SEPTIN6 (Septin-6) in Bos taurus [Q3SZN0]

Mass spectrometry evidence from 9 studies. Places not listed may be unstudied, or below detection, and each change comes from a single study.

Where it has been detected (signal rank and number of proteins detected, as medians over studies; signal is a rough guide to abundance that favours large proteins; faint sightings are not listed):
- cerebral cortex	rank 560 of 1200 (1 study)
- milk somatic cells	rank 810 of 1500 (1 study)
- anterior pituitary	rank 1300 of 3800 (1 study)
- granulosa cells	rank 1600 of 4100 (1 study)
- submandibular gland	rank 1500 of 3100 (1 study)
- arcuate nucleus	rank 1900 of 4300 (1 study)
- kidney	rank 2900 of 5200 (1 study)
- testis	rank 2700 of 4400 (1 study)

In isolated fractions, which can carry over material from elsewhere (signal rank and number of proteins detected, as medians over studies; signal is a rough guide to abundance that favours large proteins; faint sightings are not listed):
- oviduct, decellularized extracellular matrix	rank 500 of 2500 (1 study)
- endometrium, decellularized extracellular matrix	rank 440 of 1900 (1 study)
- ovarian medulla, decellularized extracellular matrix	rank 580 of 2200 (1 study)